ARFGAP2 – ADP ribosylation factor GTPase activating protein 2, Sus scrofa [A0A5G2QCP2]

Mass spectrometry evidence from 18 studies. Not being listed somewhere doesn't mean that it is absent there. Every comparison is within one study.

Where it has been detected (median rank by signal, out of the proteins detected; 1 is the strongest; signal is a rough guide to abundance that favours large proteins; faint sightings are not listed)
- skeletal muscle; #400 of 780 (1 study)
- liver; #1800 of 5600 (1 study)
- pancreatic ductal organoids; #2300 of 8300 (1 study)
- left atrium; #2000 of 5200 (1 study)
- IPEC-J2 cells (Sus scrofa with Salmonella enterica); #1300 of 2100 (1 study)
- right ventricle; #2000 of 5000 (1 study)
- IPEC-J2 cells; #1300 of 2000 (1 study)
- pancreas; #2400 of 6500 (2 studies, 2200 to 2600)
- right atrium; #2100 of 5200 (1 study)
- longissimus dorsi muscle; #2100 of 5100 (1 study)
- left ventricle; #2200 of 5000 (1 study)
- stomach fundus; #1600 of 2400 (1 study)
- endometrium; #2400 of 5100 (1 study)
- pituitary gland; #2600 of 6400 (1 study)
- kidney; #2000 of 3300 (1 study)
- skeletal muscle; #2000 of 3000 (1 study)
- lung; #2600 of 4600 (1 study)
- granulosa cells; #2500 of 4300 (1 study)
- duodenum; #2300 of 3500 (1 study)
- anterior pituitary cells; #3200 of 6400 (1 study)
- lung; #3600 of 6100 (1 study)
- caudate nucleus; #3500 of 5100 (1 study)

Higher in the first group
- 6 months vs 0 months old, small-body Lijiang pigs — longissimus dorsi muscle of small-body Lijiang pigs — 1.6-fold (n=3)